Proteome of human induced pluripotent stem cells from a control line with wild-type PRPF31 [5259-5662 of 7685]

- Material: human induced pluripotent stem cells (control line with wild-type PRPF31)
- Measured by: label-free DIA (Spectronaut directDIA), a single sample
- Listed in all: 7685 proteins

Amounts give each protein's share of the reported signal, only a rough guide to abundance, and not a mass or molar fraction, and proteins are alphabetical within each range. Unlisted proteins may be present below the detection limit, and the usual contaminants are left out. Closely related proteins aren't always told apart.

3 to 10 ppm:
- ABR
- ACSF2
- ACYP1
- AFAP1
- AHNAK
- AKAP10
- ALAS1
- ALS2
- AMD1
- AMDHD2
- ANKRD50
- ANTXR1
- APOBEC3B
- APOBEC3F
- APTX
- ARHGAP32
- ARL15
- ARL6
- ASAP3
- ASL
- ASRGL1
- ATG14
- ATG2A
- ATG2B
- ATP11A
- ATP2A3
- B3GALT6
- B3GAT3
- B4GALT1
- BAG1
- BARD1
- BAZ2B
- BCL2L12
- BCLAF3
- BCOR
- BIRC2
- BLTP3A
- BRCA1
- C6orf120
- C6orf89
- CA8
- CACTIN
- CAMKV
- CASKIN2
- CASP8
- CAVIN1
- CC2D1B
- CCDC127
- CCDC22
- CCDC85C
- CDC37L1
- CDC45
- CDCP1
- CDH2
- CDR2
- CENPS
- CENPVL1/CENPVL3/CENPVL2
- CERS5
- CFAP36
- CHAC2
- CHD6
- CHTF8
- CLGN
- CLN3
- CMTM3
- CNRIP1
- COA1
- COA4
- COG2
- COL4A2
- COMMD1
- COQ6
- CREBBP
- CRIP2
- CRYM
- CTDNEP1
- CUX1
- CWC25
- DAAM1
- DCAF16
- DCUN1D4
- DDB2
- DDI1
- DDRGK1
- DGLUCY
- DHX34
- DNAAF2
- DNAJB4
- DNAJC1
- DNAJC25
- DOLPP1
- DONSON
- DTNBP1
- DUSP11
- DVL1
- DZIP3
- E2F5
- ECSIT
- ELF2
- EMC10
- EPB41L4B
- EPDR1
- ERBIN
- ERCC5
- ERLEC1
- ETFDH
- EXOG
- FAM193B
- FAM76B
- FANCG
- FARS2
- FBXO28
- FGD1
- FKBP9
- FKRP
- FLCN
- FMC1
- FRAS1
- FSAF1
- GALNT4
- GALT
- GCFC2
- GIT2
- GJC1
- GLT8D1
- GMEB2
- GOLGA3
- GON7
- GPRIN1
- GPSM1
- GRK5
- GRK6
- GTPBP3
- H1-6
- HDHD3
- HEATR5B
- HEATR6
- HERC1
- HIF1AN
- HIGD1A
- HINT3
- HJURP
- HMG20B
- HOMER3
- HOOK3
- HPS6
- HUS1
- HVCN1
- IAH1
- IBTK
- ICAM3
- IFRD1
- IFRD2
- ILRUN
- INPP4A
- INPP5A
- IRF6
- ITGA7
- ITPRIP
- ITSN2
- JAM3
- KANSL3
- KBTBD7
- KBTBD8
- KCTD10
- KDM5C
- KGD4
- KHDC4
- KIAA1671
- KIAA2013
- KIF5A
- KIF7
- KLHL11
- L1CAM
- L3MBTL3
- LIMD1
- LMO7
- LNPK
- LONP2
- LPCAT4
- LZTS2
- MAN1A2
- MAP1A
- MAPKAPK5
- MARCHF5
- MBD1
- MBLAC2
- MCRS1
- MEGF10
- METTL21A
- MEX3C
- MEX3D
- MGA
- Mgu
- MICOS13
- MOCS3
- MPP1
- MRM1
- MRM2
- MRPL30
- MSL2
- MTERF4
- MTF2
- MTFR1
- MTMR3
- N4BP2
- N4BP3
- NABP2
- NAGLU
- NANP
- NAV2
- NEBL
- NEFM
- NEK7
- NEURL4
- NF2
- NFRKB
- NFYB
- NGRN
- NHSL1
- NID1
- NOS1AP
- NR6A1
- NSD3
- NUDT12
- NUSAP1
- NYNRIN
- OSBPL1A
- OSGEPL1
- OTUD7B
- OTX2
- PACS1
- PACS2
- PAN2
- PAQR3
- PARS2
- PAXIP1
- PCIF1
- PCTP
- PDZD8
- PEAK1
- PEDS1
- PEX11B
- PEX16
- PEX6
- PI4K2B
- PIAS2
- PIBF1
- PIGW
- PIKFYVE
- PIP4P1
- PKLR
- PLAAT3
- PLCH1
- PLCL2
- PLEKHM2
- PNMA1
- PNMA8A
- PNPO
- POC5
- POLR3K
- PPM1L
- PPP1R9A
- PPP2R3A
- PRDM14
- PRKCQ
- PRMT9
- PROSER1
- PTEN
- PTPRK
- RAB28
- RAB4B
- RABEPK
- RANBP6
- RAPGEF1
- RAPH1
- RASA3
- RASSF8
- RAVER2
- RB1
- RBFA
- RDH13
- RETREG2
- RHBDD3
- RINT1
- RNASEH1
- RNASET2
- RNF123
- RNF31
- RPP25
- RPTOR
- RPUSD3
- RRN3
- RSBN1
- RUFY3
- RXRA
- S100A8
- SALL1
- SEMA4B
- SENP1
- SIK3
- SIKE1
- SIPA1L1
- SIRT5
- SLC19A2
- SLC25A19
- SLC4A2
- SLC9A6
- SMAD5
- SMCR8
- SMG9
- SMIM26
- SMO
- SMTN
- SNAP91
- SNX18
- SNX8
- SP1
- SPDL1
- SPINDOC
- SPTY2D1
- SRGAP1
- SRP19
- ST14
- STEAP3
- STK11IP
- STK39
- STON2
- SUFU
- TBC1D1
- TBC1D22B
- TBC1D24
- TBC1D7
- TCF3
- TCTN3
- TEFM
- TEX264
- TFDP1
- THAP9
- THNSL1
- TIMP1
- TLN2
- TM7SF3
- TMEM131L
- TMEM164
- TMEM192
- TMEM201
- TMEM259
- TMEM263
- TMEM35A
- TMEM87B
- TMF1
- TMX4
- TOPBP1
- TPRN
- TRIM11
- TRIM22
- TRIM27
- TRIM32
- TRMT11
- TRMT61B
- TRNAU1AP
- TSEN54
- TTC17
- TTC28
- TTF1
- TYW1
- TYW5
- UBAC1
- UBAP1
- UBE2F
- UBTD2
- USF2
- VGLL4
- VMA22
- VPS39
- VRK3
- WARS2
- WASHC3
- WDFY2
- WDR24
- WDR45B
- WDR54
- WDR55
- WDR73
- WWP1
- ZBED1
- ZCCHC17
- ZCCHC4
- ZDHHC20
- ZDHHC3
- ZER1
- ZFYVE19
- ZGPAT
- ZNF146
- ZNF185
- ZNF346
- ZNF362
- ZNF512B
- ZNF618
- ZNF644
- ZNF768
- ZNF830
- ZNHIT6